## Proteome of deg1 mutant versus wild-type Arabidopsis seedlings grown on sucrose agar

Arabidopsis thaliana Col-0 seedlings lacking the thylakoid lumen protease Deg1 were compared with wild type after 15 days on Murashige and Skoog agar with 1% sucrose, before any further treatment. Deg1 is an ATP-independent serine protease that helps degrade damaged photosystem II proteins and is activated by lumen acidification.

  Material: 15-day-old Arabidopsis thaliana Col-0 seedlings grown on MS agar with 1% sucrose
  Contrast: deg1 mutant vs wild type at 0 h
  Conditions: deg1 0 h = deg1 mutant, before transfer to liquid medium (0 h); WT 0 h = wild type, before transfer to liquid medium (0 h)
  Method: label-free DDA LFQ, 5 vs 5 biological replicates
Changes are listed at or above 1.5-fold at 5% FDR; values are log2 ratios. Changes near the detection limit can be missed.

Of 4394 proteins tested, 4 were higher and 2 lower in “deg1 0 h” than in “WT 0 h”.

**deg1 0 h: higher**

| symbol | protein id | protein name | log2 ratio |
| --- | --- | --- | --- |
| PSAN | P49107 | Photosystem I reaction center subunit N, chloroplastic | +1.2 |
| TL20.3 | Q8H1Q1 | Thylakoid lumenal protein TL20.3, chloroplastic | +0.9 |
| DRT112 | P42699 | Plastocyanin major isoform, chloroplastic | +0.8 |
| At3g63540 | P82658 | Thylakoid lumenal 19 kDa protein, chloroplastic | +0.7 |

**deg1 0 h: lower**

| gene name | accession | protein name | log2 ratio |
| --- | --- | --- | --- |
| DEGP1 | O22609 | Protease Do-like 1, chloroplastic | -5.7 |
| PSRP5 | Q9LER7 | Large ribosomal subunit protein cL37 | -0.8 |

Deg1 itself is the overwhelming decrease, confirming the knockout. The few proteins that rise are mostly thylakoid lumen or lumen-facing proteins (plastocyanin, TL20.3, the lumenal 19 kDa protein, PSI subunit N), which fits the loss of a lumen protease, although the changes are small. Violaxanthin de-epoxidase and PsbS are not among the changed proteins under these unstressed conditions.